## Proteome of baculovirus-infected Anopheles gambiae Ag55 cells (1 to 268 of 1344)

Ag55 is a female-derived cell line from the African malaria mosquito Anopheles gambiae. The cells were infected with an engineered baculovirus (Autographa californica multiple nucleopolyhedrovirus) that carries EGFP, either alone or together with Yob, the dominant male sex-determining gene of this mosquito. Infected cells were sorted by EGFP fluorescence three days later and their whole-cell protein content was profiled. This page pools cells given the Yob-expressing virus and cells given the empty virus.

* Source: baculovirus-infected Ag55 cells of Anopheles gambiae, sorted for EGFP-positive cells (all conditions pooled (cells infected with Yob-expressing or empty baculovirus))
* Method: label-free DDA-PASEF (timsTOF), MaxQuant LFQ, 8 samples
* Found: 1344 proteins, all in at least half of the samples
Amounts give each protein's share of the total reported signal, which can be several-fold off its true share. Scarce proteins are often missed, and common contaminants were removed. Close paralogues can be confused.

| rank | gene or accession | protein name | amount (%) | detected in |
| --- | --- | --- | --- | --- |
| 1 | AGAP007406-PA | Elongation factor 1-alpha | 2.1 | 8/8 |
| 2 | GAPDH | glyceraldehyde 3-phosphate dehydrogenase | 1.4 | 8/8 |
| 3 | Act5C | Actin-5C | 1.3 | 8/8 |
| 4 | AGAP009833-PA | voltage-dependent anion-selective channel protein 2 | 1.3 | 8/8 |
| 5 | TUB4A | tubulin alpha-4A chain | 1.3 | 8/8 |
| 6 | AGAP005134-PA | F-type H+-transporting ATPase subunit alpha | 1.2 | 8/8 |
| 7 | AGAP004002-PA | 60 kDa heat shock protein, mitochondrial precursor | 1 | 8/8 |
| 8 | Hsp83 | Heat shock protein 83 | 1 | 8/8 |
| 9 | TPX2 | thioredoxin peroxidase 2 | 0.88 | 8/8 |
| 10 | AGAP002076-PA | heat shock 70kDa protein 1/8 | 0.83 | 8/8 |
| 11 | Eno | Enolase | 0.82 | 8/8 |
| 12 | AGAP010876-PA | molecular chaperone DnaK | 0.72 | 8/8 |
| 13 | AGAP007473-PA | FK506-binding protein | 0.62 | 8/8 |
| 14 | Prosalpha6 | 26S proteasome alpha 6 subunit | 0.61 | 8/8 |
| 15 | AGAP004583-PA | heat shock 70kDa protein | 0.58 | 7/8 |
| 16 | PyK | pyruvate kinase | 0.55 | 8/8 |
| 17 | AGAP012885-PA | Histone H4 | 0.54 | 8/8 |
| 18 | AGAP009510-PA | malate dehydrogenase | 0.53 | 8/8 |
| 19 | AGAP012056-PB | cofilin | 0.53 | 8/8 |
| 20 | AGAP006782-PA | ADP,ATP carrier protein 1 | 0.52 | 8/8 |
| 21 | AGAP001502-PA | mitochondrial 10 kDa heat shock protein | 0.52 | 8/8 |
| 22 | AGAP004880-PC | L-lactate dehydrogenase | 0.51 | 8/8 |
| 23 | AGAP001151-PA | 14-3-3 protein epsilon | 0.51 | 8/8 |
| 24 | AGAP012081-PA | F-type H+-transporting ATPase subunit beta | 0.51 | 8/8 |
| 25 | AGAP011161-PA | transketolase | 0.46 | 8/8 |
| 26 | AGAP012407-PA | protein disulfide-isomerase A1 | 0.46 | 8/8 |
| 27 | Tpi | Triosephosphate isomerase | 0.44 | 8/8 |
| 28 | RpLP0 | 60S ribosomal protein LP0 | 0.44 | 8/8 |
| 29 | AGAP009642-PA | prohibitin 2 | 0.42 | 8/8 |
| 30 | AGAP010510-PA | Tubulin beta chain | 0.42 | 8/8 |
| 31 | RpL12 | 60S ribosomal protein L12 | 0.41 | 8/8 |
| 32 | AGAP007393-PC | protein disulfide isomerase family A, member 3 | 0.41 | 8/8 |
| 33 | AGAP004192-PA | heat shock 70kDa protein 5 | 0.41 | 8/8 |
| 34 | AGAP005630-PA | transitional endoplasmic reticulum ATPase | 0.41 | 8/8 |
| 35 | Mdh2 | NAD-dependent malate dehydrogenase | 0.4 | 8/8 |
| 36 | AGAP012199 | Histone H2B | 0.4 | 8/8 |
| 37 | AGAP007619-PA | cytosolic nonspecific dipeptidase | 0.37 | 8/8 |
| 38 | AGAP007120-PA | nucleoside-diphosphate kinase | 0.36 | 8/8 |
| 39 | RpS20 | 40S ribosomal protein S20 | 0.36 | 8/8 |
| 40 | AGAP009441-PB | elongation factor 2 | 0.36 | 8/8 |
| 41 | AGAP004395-PA | nucleophosmin 3 | 0.35 | 8/8 |
| 42 | AGAP002499 | Probable methylmalonate-semialdehyde/malonate-semialdehyde dehydrogenase [acylating], mitochondrial | 0.35 | 8/8 |
| 43 | AGAP009323-PB | prohibitin 1 | 0.33 | 8/8 |
| 44 | AGAP000883-PA | elongation factor 1-gamma | 0.31 | 8/8 |
| 45 | AGAP011777 | Small ribosomal subunit protein uS2 | 0.31 | 8/8 |
| 46 | Aldo | fructose biphosphate aldolase | 0.31 | 8/8 |
| 47 | AGAP009861-PA | Profilin protein | 0.29 | 8/8 |
| 48 | CuSOD3 | copper-zinc superoxide dismutase 3 | 0.29 | 8/8 |
| 49 | RpS3A | Small ribosomal subunit protein eS1 | 0.28 | 8/8 |
| 50 | AGAP007643-PB | Tyrosine 3-monooxygenase/tryptophan 5-monooxygenase activation protein, beta poly | 0.28 | 8/8 |
| 51 | AGAP010025-PA | Rab GDP dissociation inhibitor beta | 0.28 | 8/8 |
| 52 | AGAP004031-PA | mitochondrial electron transfer flavoprotein subunit alpha | 0.28 | 8/8 |
| 53 | RpL11 | 60S ribosomal protein L11 | 0.27 | 8/8 |
| 54 | AGAP001928-PA | nucleosome assembly protein 1-like 1 | 0.27 | 8/8 |
| 55 | RpS5 | 40S ribosomal protein S5 | 0.27 | 8/8 |
| 56 | AGAP013400-PA |  | 0.26 | 8/8 |
| 57 | Pgk | Phosphoglycerate kinase | 0.26 | 8/8 |
| 58 | AGAP000462-PB | peptidyl-prolyl isomerase F (cyclophilin D) | 0.26 | 8/8 |
| 59 | AGAP002945-PA | bifunctional glutamyl/prolyl-tRNA synthetase | 0.26 | 8/8 |
| 60 | RpS3 | 40S ribosomal protein S3 | 0.25 | 8/8 |
| 61 | RpL30 | 60S ribosomal protein L30 | 0.25 | 8/8 |
| 62 | tubB | tubulin beta-chain | 0.24 | 8/8 |
| 63 | SCOT | succinyl-CoA transferase | 0.24 | 8/8 |
| 64 | AGAP007966-PB | F-type H+-transporting ATPase subunit gamma | 0.24 | 8/8 |
| 65 | AGAP003652-PB | aldehyde dehydrogenase (NAD+) | 0.24 | 8/8 |
| 66 | AGAP011629-PA | dihydrolipoamide dehydrogenase | 0.24 | 8/8 |
| 67 | AGAP009863-PA | eukaryotic translation initiation factor 4A, isoform 2 | 0.23 | 8/8 |
| 68 | AGAP011284-PA | Eukaryotic translation initiation factor 5A | 0.23 | 8/8 |
| 69 | ATPsynF | F-type H+-transporting ATPase subunit f | 0.23 | 8/8 |
| 70 | Prosalpha4 | 26S proteasome alpha 4 subunit | 0.23 | 8/8 |
| 71 | Arf1 | ADP-ribosylation factor 1 | 0.23 | 8/8 |
| 72 | AGAP006766-PA | nascent polypeptide-associated complex subunit alpha | 0.23 | 8/8 |
| 73 | AGAP005558-PA | peptidase (mitochondrial processing) beta | 0.23 | 8/8 |
| 74 | AGAP003578-PA | aldehyde dehydrogenase (NAD+) | 0.22 | 8/8 |
| 75 | RpS15a-1 | 40S ribosomal protein S15a | 0.22 | 8/8 |
| 76 | AGAP001424-PA | heat shock protein 90kDa beta | 0.22 | 8/8 |
| 77 | AGAP013333-PA | Phosphate carrier, mitochondrial | 0.22 | 8/8 |
| 78 | RpS10 | 40S ribosomal protein S10 | 0.22 | 8/8 |
| 79 | AGAP002884-PA | V-type H+-transporting ATPase subunit B | 0.22 | 8/8 |
| 80 | ATPsynG | F-type H+-transporting ATPase subunit g | 0.21 | 8/8 |
| 81 | AGAP007699-PC | GTP-binding nuclear protein Ran | 0.21 | 8/8 |
| 82 | RpL22 | 60S ribosomal protein L22 | 0.21 | 8/8 |
| 83 | AGAP002655-PA |  | 0.21 | 8/8 |
| 84 | AGAP011938-PA | lamin | 0.21 | 8/8 |
| 85 | RpLp2 | 60S ribosomal protein LP2 | 0.21 | 8/8 |
| 86 | AGAP010331-PA | heat shock protein 110kDa | 0.21 | 8/8 |
| 87 | AGAP010613-PA |  | 0.21 | 8/8 |
| 88 | AGAP012048-PA | Citrate synthase | 0.2 | 8/8 |
| 89 | Rack1 | guanine nucleotide-binding protein subunit beta-like protein | 0.2 | 8/8 |
| 90 | RpL23 | 60S ribosomal protein L23 | 0.2 | 7/8 |
| 91 | AGAP004396-PA | acetyl-CoA hydrolase/transferase (Precursor) | 0.2 | 8/8 |
| 92 | Prosalpha2 | 26S proteasome alpha 2 subunit | 0.2 | 8/8 |
| 93 | Prosalpha1 | 26S proteasome alpha 1 subunit | 0.2 | 8/8 |
| 94 | RpS19 | 40S ribosomal protein S19 | 0.2 | 8/8 |
| 95 | AGAP004197-PA | 6-phosphogluconate dehydrogenase, decarboxylating | 0.2 | 8/8 |
| 96 | AGAP005672-PA | staphylococcal nuclease domain-containing protein 1 | 0.2 | 8/8 |
| 97 | AGAP002413-PD | Basic leucine zipper and W2 domain-containing protein 1 | 0.19 | 8/8 |
| 98 | AGAP008727-PF | cytochrome c oxidase subunit 4, mitochondrial precursor | 0.19 | 8/8 |
| 99 | Crc | calreticulin | 0.19 | 8/8 |
| 100 | RpS7 | Small ribosomal subunit protein eS7 | 0.19 | 8/8 |
| 101 | Prosalpha3 | 26S proteasome alpha 3 subunit | 0.19 | 8/8 |
| 102 | AGAP004055-PB | 2-oxoglutarate dehydrogenase E2 component (dihydrolipoamide succinyltransferas | 0.19 | 8/8 |
| 103 | TRX1 | Thioredoxin | 0.19 | 8/8 |
| 104 | AGAP001325-PA | peroxiredoxin 5, atypical 2-Cys peroxiredoxin | 0.19 | 8/8 |
| 105 | AGAP005981-PA | DnaJ homolog subfamily A member 1 | 0.19 | 8/8 |
| 106 | GSTO1 | glutathione S-transferase omega class 1 | 0.19 | 8/8 |
| 107 | AGAP004991-PA | 20S proteasome subunit beta 6 | 0.18 | 8/8 |
| 108 | AGAP004559-PK | Ras-related protein | 0.18 | 8/8 |
| 109 | RpLP1 | 60S ribosomal protein LP1 | 0.18 | 8/8 |
| 110 | AGAP001697-PB | 20S proteasome subunit beta 3 | 0.18 | 8/8 |
| 111 | AGAP006936-PB | mitochondrial cytochrome c1 heme protein | 0.18 | 8/8 |
| 112 | AGO2 | argonaute 2 | 0.18 | 8/8 |
| 113 | ATPsynO | F-type H+-transporting ATPase oligomycin sensitivity conferra | 0.18 | 8/8 |
| 114 | AGAP004653-PA | electron transfer flavoprotein subunit beta, mitochondrial | 0.18 | 8/8 |
| 115 | AGAP004362-PB | glutamate dehydrogenase (NAD(P)+) | 0.18 | 8/8 |
| 116 | RpS25 | 40S ribosomal protein S25 | 0.17 | 8/8 |
| 117 | AGAP004235-PA | elongation factor 1-delta | 0.17 | 8/8 |
| 118 | AGAP010139-PD | GMP synthase (glutamine-hydrolysing) | 0.17 | 8/8 |
| 119 | Yob-HA-T2A-EGFP |  | 0.17 | 6/8 |
| 120 | Prosalpha7 | 26S proteasome alpha 7 subunit | 0.17 | 8/8 |
| 121 | AGAP010421-PA | pyruvate dehydrogenase E1 component subunit beta | 0.17 | 8/8 |
| 122 | AGAP012991-PA | Fascin | 0.17 | 8/8 |
| 123 | RpS18 | 40S ribosomal protein S18 | 0.17 | 8/8 |
| 124 | RpS12 | 40S ribosomal protein S12 | 0.17 | 8/8 |
| 125 | AGAP004394-PA | dipeptidyl-peptidase III | 0.17 | 8/8 |
| 126 | AGAP001420-PA | 2,3-bisphosphoglycerate-dependent phosphoglycerate mutase | 0.17 | 8/8 |
| 127 | SERCA | Calcium-transporting ATPase sarcoplasmic/endoplasmic reticulum type | 0.17 | 8/8 |
| 128 | AGAP011423-PA | 20S proteasome subunit beta 2 | 0.17 | 8/8 |
| 129 | AGAP006821-PA | acetyl-CoA acyltransferase 2 | 0.17 | 8/8 |
| 130 | RpS17 | Small ribosomal subunit protein eS17 | 0.17 | 8/8 |
| 131 | GSTS1 | glutathione S-transferase sigma class 1 | 0.16 | 8/8 |
| 132 | RpL27 | 60S ribosomal protein L27 | 0.16 | 8/8 |
| 133 | Vha68-2 | V-type proton ATPase catalytic subunit A | 0.16 | 8/8 |
| 134 | MnSOD1 | manganese-iron superoxide dismutase 1 | 0.16 | 8/8 |
| 135 | RpL10a | 60S ribosomal protein L10a | 0.16 | 7/8 |
| 136 | AGAP009075-PA | ATP-dependent RNA helicase UAP56/SUB2 | 0.16 | 8/8 |
| 137 | AGAP005581-PA | 3-hydroxyisobutyrate dehydrogenase | 0.16 | 8/8 |
| 138 | AGAP000399-PA | squid | 0.16 | 8/8 |
| 139 | RpS16 | 40S ribosomal protein S16 | 0.16 | 8/8 |
| 140 | AGAP002401-PA | V-type H+-transporting ATPase subunit E | 0.16 | 8/8 |
| 141 | AGAP006099-PA | ubiquinol-cytochrome c reductase core subunit 2 | 0.16 | 8/8 |
| 142 | AGAP007841-PA | F-type H+-transporting ATPase subunit delta | 0.16 | 8/8 |
| 143 | AGAP000184-PA | malate dehydrogenase (oxaloacetate-decarboxylating)(NADP+) | 0.16 | 8/8 |
| 144 | AGAP011800-PA | Transaldolase | 0.16 | 8/8 |
| 145 | AGAP005108-PA | Proliferation-associated 2G4 | 0.16 | 8/8 |
| 146 | ATPsynB | F-type H+-transporting ATPase subunit b | 0.16 | 8/8 |
| 147 | Prosalpha5 | 26S proteasome alpha 5 subunit | 0.16 | 8/8 |
| 148 | AGAP005393-PA | Ras-related protein Rab-2A | 0.16 | 8/8 |
| 149 | Rpt5 | 26S proteasome regulatory subunit T5 | 0.16 | 8/8 |
| 150 | AGAP011050-PA | aldehyde reductase | 0.15 | 8/8 |
| 151 | CCT2 | Chaperonin containing TCP1 subunit 2 | 0.15 | 8/8 |
| 152 | AGAP012184-PA | FK506-binding protein 1 | 0.15 | 8/8 |
| 153 | AGAP010557-PA | B-cell receptor-associated protein 31 | 0.15 | 8/8 |
| 154 | AGAP008952-PA | lupus La protein | 0.15 | 8/8 |
| 155 | AGAP009685-PA | aspartate aminotransferase, mitochondrial | 0.15 | 8/8 |
| 156 | AGAP004142-PA | aspartate aminotransferase, cytoplasmic | 0.15 | 8/8 |
| 157 | GPXH1 | glutathione peroxidase 1 | 0.15 | 8/8 |
| 158 | RpS4 | 40S ribosomal protein S4 | 0.15 | 8/8 |
| 159 | AGAP004819-PA | receptor expression-enhancing protein 5 | 0.15 | 8/8 |
| 160 | AGAP011150-PA | molecular chaperone GrpE | 0.15 | 8/8 |
| 161 | AGAP003987-PA | complement component 1 Q subcomponent-binding protein, mitochondrial | 0.15 | 8/8 |
| 162 | RpL9 | 60S ribosomal protein L9 | 0.15 | 7/8 |
| 163 | AGAP002654-PB |  | 0.15 | 8/8 |
| 164 | Rpn1 | 26S proteasome 26S non-ATPase subunit N1 | 0.15 | 8/8 |
| 165 | ATPsynD | F-type H+-transporting ATPase subunit d | 0.15 | 8/8 |
| 166 | AGAP012608-PA | 20S proteasome subunit beta 7 | 0.15 | 8/8 |
| 167 | AGAP010156-PA | ATP citrate lyase | 0.14 | 8/8 |
| 168 | AGAP000666-PA | ubiquitin carboxyl-terminal hydrolase 16/45 | 0.14 | 8/8 |
| 169 | AGAP012013-PA |  | 0.14 | 8/8 |
| 170 | AGAP008837-PA | 20S proteasome subunit beta 4 | 0.14 | 8/8 |
| 171 | skap | succinyl-CoA ligase beta subunit | 0.14 | 8/8 |
| 172 | Rpt1 | 26S proteasome regulatory subunit T1 | 0.14 | 8/8 |
| 173 | AGAP010174-PA | oligosaccharyltransferase complex subunit alpha (ribophorin I) | 0.14 | 8/8 |
| 174 | AGAP007088-PA | peptidyl-prolyl cis-trans isomerase B (cyclophilin B) | 0.14 | 8/8 |
| 175 | CCT6 | Chaperonin containing TCP1 subunit 6 | 0.14 | 8/8 |
| 176 | AGAP000235-PA | Thymosin | 0.14 | 8/8 |
| 177 | GSTMS1 | glutathione transferase microsomal 1 | 0.14 | 8/8 |
| 178 | AGAP003720-PA | annexin A4 | 0.13 | 8/8 |
| 179 | RpS27 | 40S ribosomal protein S27 | 0.13 | 8/8 |
| 180 | Prosbeta1 | 26S proteasome beta 1 subunit | 0.13 | 8/8 |
| 181 | AGAP004484-PA | CDGSH iron sulfur domain-containing protein 2 homolog | 0.13 | 8/8 |
| 182 | AGAP006660-PC | Isocitrate dehydrogenase | 0.13 | 8/8 |
| 183 | Dox-A2 | Probable 26S proteasome non-ATPase regulatory subunit 3 | 0.13 | 8/8 |
| 184 | AGAP001884-PA | fumarate hydratase, class II | 0.13 | 8/8 |
| 185 | AGAP010159-PA | dUTP pyrophosphatase | 0.13 | 8/8 |
| 186 | AGAP006614-PA | transcription factor BTF3 homolog 4 | 0.13 | 8/8 |
| 187 | AGAP004146-PA | Ras-related protein Rab-1A | 0.13 | 8/8 |
| 188 | AGAP003021-PB | Clathrin heavy chain | 0.13 | 8/8 |
| 189 | AGAP001069-PA |  | 0.13 | 8/8 |
| 190 | CCT8 | Chaperonin containing TCP1 subunit 8 | 0.13 | 8/8 |
| 191 | AGAP001613-PA |  | 0.13 | 8/8 |
| 192 | TPX4 | thioredoxin peroxidase 4 | 0.13 | 8/8 |
| 193 | AGAP009172-PA | prolyl oligopeptidase | 0.13 | 8/8 |
| 194 | CCT1 | Chaperonin containing TCP1 subunit 1 | 0.13 | 8/8 |
| 195 | CAT1 | Catalase | 0.13 | 8/8 |
| 196 | AGAP007852-PB | aconitate hydratase 1 / homoaconitase | 0.12 | 8/8 |
| 197 | AGAP007638-PA | oligosaccharyltransferase complex subunit delta (ribophorin II) | 0.12 | 8/8 |
| 198 | AGAP007901-PG | Ras-related protein Rab-5C | 0.12 | 8/8 |
| 199 | CCT7 | Chaperonin containing TCP1 subunit 7 | 0.12 | 8/8 |
| 200 | AGAP010130-PB | 3,2-trans-enoyl-CoA isomerase mitochondrial | 0.12 | 8/8 |
| 201 | AGAP004786-PA | Pyruvate dehydrogenase E1 component subunit alpha | 0.12 | 8/8 |
| 202 | AGAP007523-PA | myosin heavy chain | 0.12 | 8/8 |
| 203 | AGAP012103-PB | Insulin-like growth factor 2 mRNA-binding protein 2 | 0.12 | 8/8 |
| 204 | AGAP008604-PA | glycyl-tRNA synthetase | 0.12 | 8/8 |
| 205 | AGAP001312-PA | succinyl-CoA synthetase alpha subunit | 0.12 | 8/8 |
| 206 | AGAP003869-PA | cytosol aminopeptidase | 0.12 | 8/8 |
| 207 | AGAP005662-PA | acyl-CoA dehydrogenase | 0.12 | 8/8 |
| 208 | AGAP004890-PB | ribose-phosphate pyrophosphokinase | 0.12 | 8/8 |
| 209 | AGAP010188-PA | stress-induced-phosphoprotein 1 | 0.12 | 8/8 |
| 210 | AGAP003277-PD | cathepsin D | 0.12 | 8/8 |
| 211 | COII | Cytochrome c oxidase subunit 2 | 0.12 | 8/8 |
| 212 | AGAP012513-PA | Hydroxysteroid dehydrogenase-like protein 2 | 0.12 | 8/8 |
| 213 | AGAP010175-PD | adenylyl cyclase-associated protein 1 | 0.12 | 8/8 |
| 214 | AGAP002251-PA | ubiquitin-conjugating enzyme E2 G1 | 0.12 | 8/8 |
| 215 | AGAP007146-PA |  | 0.12 | 7/8 |
| 216 | GstD1 | Glutathione S-transferase 1, isoform C | 0.12 | 8/8 |
| 217 | AGAP006478-PA | Synaptic vesicle membrane protein VAT-1 homolog-like | 0.12 | 8/8 |
| 218 | AGAP006383-PA | oligosaccharyltransferase complex subunit beta | 0.12 | 8/8 |
| 219 | AD20590 | S-(hydroxymethyl)glutathione dehydrogenase | 0.11 | 8/8 |
| 220 | RpS28 | 40S ribosomal protein S28 | 0.11 | 5/8 |
| 221 | AGAP002374-PA | heterogeneous nuclear ribonucleoprotein A1/A3 | 0.11 | 8/8 |
| 222 | AGAP007921-PA | sterol carrier protein 2 | 0.11 | 8/8 |
| 223 | Rpt4 | 26S proteasome regulatory subunit T4 | 0.11 | 8/8 |
| 224 | TPX1 | thioredoxin peroxidase 1 | 0.11 | 8/8 |
| 225 | AGAP007784-PA |  | 0.11 | 8/8 |
| 226 | AGAP001321-PA |  | 0.11 | 8/8 |
| 227 | AGAP001797-PI | Tropomyosin 1 | 0.11 | 8/8 |
| 228 | AGAP001701-PA | Small ubiquitin-related modifier | 0.11 | 8/8 |
| 229 | Rpn2 | 26S proteasome 26S non-ATPase subunit N2 | 0.11 | 8/8 |
| 230 | AGAP011204-PA | aubergine | 0.11 | 8/8 |
| 231 | AGAP004870-PA | tripeptidyl-peptidase II | 0.11 | 8/8 |
| 232 | AGAP000626-PA | Vesicle-associated membrane protein-associated protein B | 0.11 | 8/8 |
| 233 | AGAP002101-PA | isoleucyl-tRNA synthetase | 0.11 | 8/8 |
| 234 | AGAP008909-PA |  | 0.11 | 8/8 |
| 235 | AGAP006668-PA | squid | 0.11 | 8/8 |
| 236 | AGAP009182-PA | protein transport protein SEC61 subunit alpha | 0.11 | 8/8 |
| 237 | Rpn7 | 26S proteasome 26S non-ATPase subunit N7 | 0.11 | 8/8 |
| 238 | AGAP007975-PB | pyruvate dehydrogenase E2 component (dihydrolipoamide acetyltransferase) | 0.11 | 8/8 |
| 239 | GSTE2 | glutathione S-transferase epsilon class 2 | 0.11 | 8/8 |
| 240 | AGAP008634-PA | zinc finger CCCH domain-containing protein 15 | 0.11 | 7/8 |
| 241 | AGAP002728-PA | Isocitrate dehydrogenase | 0.11 | 8/8 |
| 242 | AGAP011190-PA | eukaryotic translation initiation factor 2 subunit alpha | 0.11 | 8/8 |
| 243 | AGAP005865-PA | fumarylacetoacetase | 0.11 | 8/8 |
| 244 | AGAP011157-PA | cytosolic prostaglandin-E synthase | 0.11 | 8/8 |
| 245 | AGAP000862-PA | alpha 1,3-glucosidase | 0.11 | 8/8 |
| 246 | Ahcy13 | Adenosylhomocysteinase | 0.11 | 8/8 |
| 247 | AGAP001653-PB | NADH dehydrogenase (ubiquinone) Fe-S protein 1 | 0.11 | 8/8 |
| 248 | AGAP000562-PA |  | 0.11 | 8/8 |
| 249 | AGAP008917-PA | DNA topoisomerase II | 0.11 | 8/8 |
| 250 | AGAP029916-PA | AAA domain-containing protein | 0.11 | 8/8 |
| 251 | Rpn11 | 26S proteasome 26S non-ATPase subunit N11 | 0.1 | 8/8 |
| 252 | AGAP003597-PB | histone-lysine N-methyltransferase SUV39H | 0.1 | 8/8 |
| 253 | AGAP003462-PA | protein arginine N-methyltransferase 1 | 0.1 | 8/8 |
| 254 | AGAP029365-PA |  | 0.1 | 8/8 |
| 255 | AGAP007844-PA | aspartyl-tRNA synthetase | 0.1 | 6/8 |
| 256 | AGAP005467-PB | vigilin | 0.1 | 8/8 |
| 257 | AGAP005847-PA | hydroxymethylglutaryl-CoA synthase | 0.1 | 8/8 |
| 258 | AGAP011827-PA | acetyl-CoA acyltransferase | 0.1 | 8/8 |
| 259 | Rpt2 | 26S proteasome regulatory subunit T2 | 0.1 | 8/8 |
| 260 | AGAP005327-PA | ribonuclease UK114 | 0.1 | 8/8 |
| 261 | AGAP009105-PA | Serine/threonine-protein phosphatase 2A 65 kDa regulatory subunit A beta isoform | 0.1 | 8/8 |
| 262 | AGAP004593-PA | EH domain-containing protein 1 | 0.1 | 8/8 |
| 263 | AGAP009119-PA | suppressor of tumorigenicity protein 13 | 0.099 | 8/8 |
| 264 | AGAP011872-PA | UBA_e1_C domain-containing protein | 0.099 | 8/8 |
| 265 | AGAP010895-PC | spectrin beta | 0.098 | 8/8 |
| 266 | Rpn5 | 26S proteasome 26S non-ATPase subunit N5 | 0.098 | 8/8 |
| 267 | AGAP001919-PA | protein disulfide-isomerase A6 | 0.098 | 8/8 |
| 268 | AGAP008163-PA | U4/U6 small nuclear ribonucleoprotein SNU13 | 0.098 | 8/8 |

The most abundant proteins are typical of a cultured insect cell: translation elongation factor 1-alpha, actin, tubulin, glycolytic enzymes such as GAPDH, enolase and pyruvate kinase, and chaperones including Hsp83 and several Hsp70 family members. Mitochondrial proteins are also prominent, among them the porin VDAC, ATP synthase subunits, the mitochondrial Hsp60 and Hsp10 chaperonins, and the ADP/ATP carrier. Because the cells were infected, some of their proteins may reflect the response to the virus and not the uninfected cell line.